== Tc00.1047053511301.70, peptidylprolyl isomerase in Trypanosoma cruzi ==

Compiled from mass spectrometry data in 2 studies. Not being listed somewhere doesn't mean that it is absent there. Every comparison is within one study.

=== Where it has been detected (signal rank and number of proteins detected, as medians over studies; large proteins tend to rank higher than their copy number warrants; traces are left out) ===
• amastigotes | #590 of 4700 (1 study)
• trypomastigotes | #800 of 3400 (1 study)
• epimastigotes | #1600 of 7500 (1 study)
• cultured cells | #1100 of 1900 (1 study)